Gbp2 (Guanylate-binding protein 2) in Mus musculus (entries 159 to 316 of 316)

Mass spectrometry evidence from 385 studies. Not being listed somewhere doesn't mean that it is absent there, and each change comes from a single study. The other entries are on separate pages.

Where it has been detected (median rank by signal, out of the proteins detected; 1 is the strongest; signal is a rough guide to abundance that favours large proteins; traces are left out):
glomerulus  no. 3800 of 6300 (3 studies, 3100 to 5200)
cerebral cortex  no. 4000 of 6800 (1 study)
embryonic fibroblasts  no. 4300 of 7700 (7 studies, 2700 to 6300)
intestinal epithelial cells  no. 4300 of 7300 (1 study)
testis  no. 4600 of 8300 (2 studies, 3500 to 5700)
neuroblastoma tumor  no. 4600 of 8200 (2 studies, 3900 to 5400)
MH22a cells  no. 4400 of 6300 (1 study)
thalamus  no. 5500 of 8800 (1 study)

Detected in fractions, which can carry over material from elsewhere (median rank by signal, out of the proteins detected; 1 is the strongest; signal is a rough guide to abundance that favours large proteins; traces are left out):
gonadal white adipocytes, culture medium  no. 520 of 6900 (1 study)
pancreatic cancer cells, culture medium  no. 470 of 2800 (1 study)
brain microvessels, microvascular fragments  no. 880 of 9100 (1 study)
lung, soluble fraction  no. 520 of 1900 (1 study)
T-cell blasts, exosomes  no. 750 of 3500 (1 study)
heart left ventricle, soluble fraction  no. 970 of 5500 (1 study)
epiblast stem cells, chromatin  no. 1100 of 4000 (1 study)

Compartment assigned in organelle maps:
cytoplasm  liver

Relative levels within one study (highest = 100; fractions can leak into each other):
left atrium 100, right atrium 98, left ventricle 58, right ventricle 48
spleen 100, thymus 65, lung 51
cultured microglia 100, microglia 44, BV-2 cells 1
kidney 100, liver 67, brain 44
lung 100, subcutaneous white adipose tissue 91, gonadal adipose tissue 79, spleen 75, down to brain 5
sciatic nerve 100, dorsal root ganglion 59, paw skin 36, dorsal spinal cord 11

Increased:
primary B cells from mouse lymph nodes, activated in culture; LPS + IL-4 stimulation vs naive: 2.6-fold (n=3)
splenic CD23+ B cells from mice, purified and stimulated in vitro; TLR9 ligand added vs none, in wild-type B cells stimulated with anti-IgM and anti-CD40: 1.4-fold (n=4)
splenic CD23+ B cells from mice, purified and stimulated in vitro; TLR9 ligand added vs none, in Rock1 knockout B cells stimulated with anti-IgM and anti-CD40: 1.5-fold (n=4)
B cells purified from lymph nodes of adult C57BL/6 mice; anti-CD40 + IL-4 (40 h) vs naive: 8-fold (n=3)
B cells purified from lymph nodes of adult C57BL/6 mice; anti-IgM + anti-CD40 (40 h) vs naive: 3.8-fold (n=3)
B cells purified from lymph nodes of adult C57BL/6 mice; anti-IgM + anti-CD40 + IL-4 (40 h) vs naive: 1.9-fold (n=3)
B cells purified from lymph nodes of adult C57BL/6 mice; anti-IgM + IL-4 (40 h) vs naive: 1.5-fold (n=3)
blood plasma of haptoglobin-knockout mice; 5 days after Trypanosoma brucei brucei infection vs before infection, in haptoglobin-knockout mice: quantified only in Hp-/-, infected (n=4)
blood plasma of haptoglobin-knockout mice; 12 days after Trypanosoma brucei brucei infection vs before infection, in haptoglobin-knockout mice: quantified only in Hp-/-, infected (n=3)
cytoplasmic fraction of bone marrow cells from INR leukemic mice co-cultured with bone marrow endothelial cells; Compound 27 Elovl1 inhibitor (5 days) vs vehicle: 2.6-fold (n=3)
GM-CSF-induced bone marrow-derived dendritic cells from mice; MHV-A59 infection (16 h) vs mock: 4.3-fold (n=3)
GM-CSF-induced bone marrow-derived dendritic cells from mice; MHV-A59 infection (24 h) vs mock: 5.9-fold (n=3)
bone marrow-derived macrophages from mice; LPS (6 h) vs untreated, wild type: 29-fold (n=3)
bone marrow-derived macrophages from mice; LPS (24 h) vs untreated, wild type: 89-fold (n=3)
bone marrow-derived macrophages from mice; LPS (48 h) vs untreated, wild type: 68-fold (n=3)
bone marrow-derived macrophages of C57BL/6 mice differentiated in culture with CSF1; LPS vs untreated: 150-fold (n=3)
conditioned medium (secretome) of cultured wild-type mouse bone marrow-derived macrophages; M1 polarisation vs M0, wild-type macrophages: quantified only in WT M1 (n=4)
conditioned medium (secretome) of cultured c-Rel knockout mouse bone marrow-derived macrophages; M1 polarisation vs M0, c-Rel knockout macrophages: quantified only in KO M1 (n=4)
bone marrow-derived macrophages differentiated in vitro with M-CSF from C57BL/6J mice; LPS (10 ng/ml, 24 h) vs untreated: 2.9-fold (n=4)
bone marrow-derived macrophages from C57BL/6 mice differentiated in culture with M-CSF; PGN4.9 nanoadjuvant vs no nanoadjuvant, in IL-4-polarised macrophages: 2.3-fold (n=3)
sorted CD45-intermediate B220-intermediate IgM-negative pro- and pre-B cell precursors from bone marrow of mice; leukemia with heterozygous mutant IL7R vs control pro/pre-B cells: 32-fold (n=3)
sorted CD45-intermediate B220-intermediate IgM-negative pro- and pre-B cell precursors from bone marrow of mice; leukemia with homozygous mutant IL7R vs control pro/pre-B cells: 5.5-fold (n=3)
brains of adult mice; LPS vs vehicle: 3.7-fold (n=5)
bronchoalveolar lavage fluid of mice; LPS (48 h) vs unchallenged, wild type mice: 2.5-fold
bronchoalveolar lavage fluid of mice; LPS (48 h) vs unchallenged, mannose receptor knockout mice: 3.8-fold
C2C12 mouse myotubes; T-cadherin siRNA vs control siRNA: 3.8-fold (n=4)
cultured Kras-driven mouse cancer cells (PMXS vector control line); interferon gamma vs untreated: 4.4-fold (n=3)
CD8 T cells sorted from lymph nodes of P14 TCR-transgenic mice after in vitro peptide stimulation; PD184352 (2 uM) vs no inhibitor, both GP33-stimulated for 24 h: 2-fold (n=3)
mouse CD8 T cells activated and expanded in culture for 8 days; SGC-0946 vs DMSO: 1.5-fold (n=4)
CD8+ T cells from wild-type mice; CD3/CD28 stimulation for 48 h vs not stimulated, Foxk1 knockout: 3.5-fold (n=4)
colon of adult C57BL/6 mice; DSS-induced colitis vs healthy control: 1.8-fold (n=2)
isolated colonic epithelial cells of mice; Citrobacter rodentium infection (14 days) vs uninfected, in epithelial Dhps-deleted mice: 6.3-fold (n=3)
EpCAM+ colonic epithelial cells sorted from distal colon of C57BL/6 mice; wild-type C. rodentium-attached cells (6 dpi) vs uninfected: 1.4-fold (n=3)
EpCAM+ colonic epithelial cells sorted from distal colon of C57BL/6 mice; C. rodentium-attached vs non-attached cells, wild-type infection at 6 dpi: 1.3-fold (n=3)
distal colon of mice; treated vs untreated: 2.9-fold (n=8)
mouse E14Tg2a embryonic stem cells; serum/LIF steady state vs 2iL ground state: quantified only in SL steady state (n=3)
mouse E14Tg2a embryonic stem cells; epiblast-like stem cells (72 h) vs 2iL ground state: quantified only in EpiLSC (n=3)
mouse E14Tg2a embryonic stem cells; 2iL to serum/LIF for 7 days vs 2iL: quantified only in SL day 7 (n=3)
mouse E14 embryonic stem cells cultured without feeders; hypoxia (2% O2, 48 h) vs normoxia (20% O2): 1.9-fold (n=2)
mouse EPP2 pancreatic cancer cells with doxycycline-induced Cas9; Ctu1 knockout vs control, both with 50 nM rapamycin: 2.1-fold (n=5)
mouse EPP2 pancreatic cancer cells with doxycycline-induced Cas9; Elp3 knockout vs control, both with 50 nM rapamycin: 1.8-fold (n=5)
mouse EPP2 pancreatic cancer cells with doxycycline-induced Cas9; 50 nM rapamycin (40 h) vs DMSO in Ctu1 knockout cells: 2.2-fold (n=5)
mouse EPP2 pancreatic cancer cells with doxycycline-induced Cas9; 50 nM rapamycin (40 h) vs DMSO in Elp3 knockout cells: 2.3-fold (n=5)
forepaws of mice; RDEB vs wild type, 3-4 weeks old: 2.6-fold (n=3)
forepaws of mice; RDEB vs wild type, 10 weeks old: 13-fold (n=3)
organotypic hippocampal slice cultures from C57BL/6 mouse pups; Sindbis-eGFP vector (72 h) vs PBS injection: quantified only in Sindbis 72 h (n=6)
immortalized adult-derived mouse microglial (IMG) cells; LPS (24 h) vs untreated, in wild type cells: 19-fold (n=3)
immortalized adult-derived mouse microglial (IMG) cells; LPS (24 h) vs untreated, in Kdm5b knockout cells: 19-fold (n=3)
intestinal epithelial cells isolated from the colon of mice; wild-type Citrobacter rodentium infection vs uninfected: 1.6-fold (n=2)
J774.2 mouse macrophage cells; Mycobacterium tuberculosis infection (MOI 5, 24 h) vs uninfected: 51000-fold (n=3)
kidney of adult mice; unilateral ureteral obstruction vs sham operation: 43-fold (n=5)
kidney of C57BL/6J mice; 4 weeks vs 1 week of age: 3.9-fold (n=10)
kidney of adult male C57BL/6 mice; sepsis-associated acute kidney injury vs sepsis without kidney injury, both 24 h after LPS: 6.4-fold (n=6)
kidney of mice with hepatocyte-specific Uox deletion and control mice; liver-specific Uox knockout vs control: 1.7-fold (n=6)
leukemia stem cell-enriched GFP+Kit+ bone marrow cells from mice transplanted with LSK cells transduced with an oncogene; AML1-ETO-driven vs MLL-AF9-driven leukemia: 4.8-fold (n=4)
liver of mice; CDAHFD vs regular chow: 2.4-fold (n=6)
liver of male C57BL/6 mice; CCl4 vs olive oil control: 1.3-fold (n=3)
liver of 21-month-old male C57BL/6J mice; young plasma sEV injection vs PBS injection: 2.2-fold (n=4)
liver of mice; HPRT1 DsiRNA lipid nanoparticles vs no lipid nanoparticles, wild type: 6.2-fold (n=3)
liver of mice; HPRT1 DsiRNA lipid nanoparticles vs no lipid nanoparticles, LDLR knockout: 11-fold (n=3)
liver of mice; advanced NASH (fibrotic) vs normal: 1.8-fold (n=8)
liver of Ldlr-deficient mice; high-fat diet vs regular chow diet, 6 months: 12-fold (n=6)
liver of adult male mice; fast food-mimicking diet vs low-fat diet, both at 22 °C for 24 weeks: 2.4-fold (n=6)
liver of mice; high-fat diet vs normal chow diet: 2.4-fold (n=8)
lungs of 22-week-old C57BL/6J mice; H5N1 NS1 mutant (7 d) vs mock: 21-fold (n=3)
lung of adult male C57BL/6 mice; LPS vs saline control: 2.3-fold (n=3)
lung of adult male C57BL/6 mice; LPS plus insulin vs saline control: 2.5-fold (n=3)
mouse macrophages in culture; Neisseria OMVs (50 µg/mL, 24 h) vs PBS: 56-fold (n=3)
macrophages differentiated in culture from mouse Hoxb8 progenitors with M-CSF; LPS (100 ng/ml, 24 h) vs untrained: 91-fold (n=4)
macrophages differentiated in culture from mouse Hoxb8 progenitors with M-CSF; poly(I:C) (10 µg/ml, 24 h) vs untrained: 100-fold (n=4)
cultured primary mouse mast cells; IgE and IL-33 vs untreated: 3.1-fold (n=4)
cultured primary mouse mast cells; IL-4 and IL-33 vs untreated: 1.5-fold (n=4)
cultured primary mouse mast cells; IgE, IL-4 and IL-33 vs untreated: 1.5-fold (n=4)
matrix vesicles isolated from extracellular matrix of MC3T3-E1 mouse osteoblast cultures; day 21 vs day 7 of osteogenic differentiation: 1.5-fold (n=3)
FACS-sorted microglia from brains of adult C57BL/6 mice; human P301L tau AAV vs control AAV, without prior alcohol: 3-fold (n=15)
small extracellular vesicles secreted by mouse MIN6 beta cells; EVs from cytokine-treated cells vs EVs from untreated cells: quantified only in cytokine EVs (n=3)
MutuDC dendritic cell line from mouse; CpG vs mock: 30-fold (n=3)
pancreatic islets of female mice; beta-cell Vps41 knockout vs floxed control: 1.9-fold (n=3)
proximal colon of mice; treated vs untreated: 3.8-fold (n=8)
mouse RAW264.7 macrophage cell line; IFN-γ and LPS (24 h) vs untreated: 6.8-fold (n=3, technical repeats)
phagosomes isolated from RAW264.7 mouse macrophages; IFN-γ activation vs resting: quantified only in IFN-γ (n=3)
RAW264.7-Dox-Cas9 mouse macrophage cells with Cas9 induced by doxycycline; LPS vs untreated, in ROSA control knockout cells: 4-fold (n=3)
sciatic nerve of C57BL/6J mice; 14-week-old vs 4-week-old females: 1.8-fold (n=3)
back skin of mice; old vs young: 1.3-fold (n=4)
spleen of C57BL/6J mice; 4 weeks vs 1 week of age: 5-fold (n=10)
splenic B cells from adult C57BL/6J mice; fluvastatin pre-treatment vs none, both LPS + IL-4 in normal medium: 2.4-fold (n=4)
testes of adult mice; Mov10l1 conditional knockout vs littermate control: 3.1-fold (n=5)
testis of six-week-old male C57 mice; NHWD870 (4 mg/kg, 3 weeks) vs untreated: 1.5-fold (n=3)
visual cortex of adult mice; miR-29a LNA antagomir vs scrambled LNA, group S: 1.7-fold (n=4)
in vitro-expanded IL-17-producing γδ T cells from mouse lymph nodes; IL-1β and IL-23 (psoriatic) vs IL-7 alone (homeostatic): 4-fold (n=12)

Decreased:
primary B cells from mouse lymph nodes; activated vs naive: 4.5-fold (n=3)
bone marrow-derived macrophages of C57BL/6 mice differentiated in culture with CSF1; CpdA with LPS vs LPS alone: 2.3-fold (n=3)
bone marrow-derived macrophages differentiated in vitro with M-CSF from C57BL/6J mice; LPS plus dexamethasone vs LPS alone (24 h): 1.9-fold (n=4)
primary CD4+ T cells from mice transduced with a Foxk1 vector vs primary CD4+ T cells from mice transduced with an empty vector; FOXK1 overexpression vs empty vector, both activated with CD3/CD28 for 48 h: 1.6-fold (n=4)
primary CD4+ T cells from mice transduced with an empty vector; CD3/CD28 activation for 48 h vs non-stimulated, empty vector: 1.6-fold (n=4)
46C mouse embryonic stem cells; 2i + LIF medium vs serum + LIF medium: 4.3-fold (n=2)
epididymal visceral white adipose tissue of mice; 8 weeks high-fat diet vs 8 weeks regular chow: 2.9-fold (n=5)
epididymal visceral white adipose tissue of mice; 4 weeks high-fat diet then 4 weeks chow vs 8 weeks regular chow: 2.6-fold (n=5)
mouse embryonic stem cell-derived gastruloids; 120 h vs 0 h: quantified only in 0 h (n=3)
medium conditioned for 24 h by gonadal white adipose tissue adipocytes from high-fat-diet-fed mice; medium from Atg7 knockout adipocytes vs medium from wild type adipocytes, both on high-fat diet: 2.1-fold (n=4)
heart of young mice; cardiac-specific Cox10 knockout vs wild type: 1.4-fold (n=5)
Hoxb8-immortalized myeloid progenitors from C57BL/6 mice differentiated into macrophages in culture; CCDC134 knockout vs control sgRen: 2.3-fold (n=4)
immortalized adult-derived mouse microglial (IMG) cells; Kdm5b knockout pool vs wild type, both untreated: 2.4-fold (n=3)
immortalized adult-derived mouse microglial (IMG) cells; Kdm5b knockout pool vs wild type, both with LPS for 24 h: 2.3-fold (n=3)
immortalized bone-marrow-derived macrophages from mice; extracellular lipid IVa vs extracellular Kdo2-lipid A (1 ng/mL, 24 h): 12-fold (n=3)
immortalized mouse macrophages (wild type); LPS (6 h) vs untreated: 1.7-fold (n=3)
liver of mice; treadmill exercise training vs sedentary, both on a high-fat diet: 2-fold (n=8)
cultured primary mouse mast cells; IL-4 vs untreated: 1.5-fold (n=4)
naive CD4+ T cells purified from spleens of mice; 24 h activation with anti-CD3/CD28 vs resting, young mice: 2-fold (n=3)
RAW264.7-Dox-Cas9 mouse macrophage cells with Cas9 induced by doxycycline; Psmb7 knockout vs ROSA control knockout, both stimulated with LPS: 1.8-fold (n=3)
flow-sorted splenic CD4+ T cells from Plasmodium chabaudi-infected mice at day 6 of infection; activated (CD11a-positive) vs control (CD11a-negative) CD4+ T cells, in wild-type mice: 2-fold (n=3)
tears of adult female mice; corneal abrasion (18 h) vs basal, in Pax6+/+ mice: 2-fold (n=5)
tears of adult female mice; corneal abrasion (18 h) vs basal, in Pax6+/- mutant mice: 2.4-fold (n=5)

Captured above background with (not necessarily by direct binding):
TurboID streptavidin pull-downs from mouse embryonic fibroblast cells; TurboID pull-down vs general negative control: 2.4-fold (n=5)
anti-HA pull-downs from IFN-γ-stimulated mGBP2-knockout mouse embryonic fibroblasts; HA-mGBP2 pull-down vs empty vector pull-down, both infected with Toxoplasma gondii ME49 for 2 h: 34-fold (n=5)

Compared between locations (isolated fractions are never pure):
extracellular vesicles from mouse 4T1 breast cancer cells; MoVes vs large EVs: 2.7-fold lower (n=3)
Mus musculus; isolated brain endothelial cells vs full brain tissue: 240-fold higher (n=4)
Mus musculus; cTECs vs mTECs: 1.4-fold higher (n=3)
Mus musculus; distal vs proximal colon epithelium: 1.9-fold higher (n=4)
Mus musculus; dorsal spinal cord vs dorsal root ganglia: 5-fold lower (n=6)
Mus musculus; kidney vs brain: 2.3-fold higher (n=2)
Mus musculus; abscess vs cortex, 4 days post infection: 19-fold higher (n=3)
Mus musculus; abscess vs cortex, 10 days post infection: 15-fold higher (n=2)
heart tissue of mice; left atrium vs left ventricle: 1.6-fold higher (n=3)
Mus musculus; Lgr5-high cells vs Lgr5-low cells: 1.9-fold lower (n=12)
Mus musculus; liver vs brain: 2-fold lower (n=2)
Mus musculus; liver vs brain: 1.5-fold higher (n=2)
Mus musculus nuclear extract; lung vs liver, ZT7: 4.3-fold higher (n=3)
Mus musculus; mesangial cells vs endothelial cells: 1.8-fold lower (n=5)
Mus musculus; sorted mast cells vs total peritoneal exudate cells: 2-fold higher (n=6)
Mus musculus; pDC vs cDC2: 2.9-fold lower (n=4)
Mus musculus; preCFU-E vs preMegE, both wild type: 2.4-fold lower (n=3)
heart tissue of mice; right atrium vs right ventricle: 1.8-fold higher (n=3)
Mus musculus T-cell blasts; exosomes vs parental cell lysate: 1.6-fold higher (n=3)
Mus musculus T-cell blasts; CD8+ vs CD4+ T-cell blast lysate: 1.7-fold higher (n=3)
Mus musculus; thymus vs spleen: 1.8-fold lower (n=3)